Title: Danio rerio tars2 – threonine--tRNA ligase

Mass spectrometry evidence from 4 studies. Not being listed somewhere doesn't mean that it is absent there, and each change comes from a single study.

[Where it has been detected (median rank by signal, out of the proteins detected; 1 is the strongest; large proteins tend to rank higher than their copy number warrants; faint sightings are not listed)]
sperm [rank 990 of 4700 (1 study)]
ventricle [rank 1800 of 5000 (1 study)]
atrium [rank 2400 of 5300 (1 study)]
PAC2 cells [rank 3300 of 6400 (1 study)]
embryo [rank 5000 of 7700 (1 study)]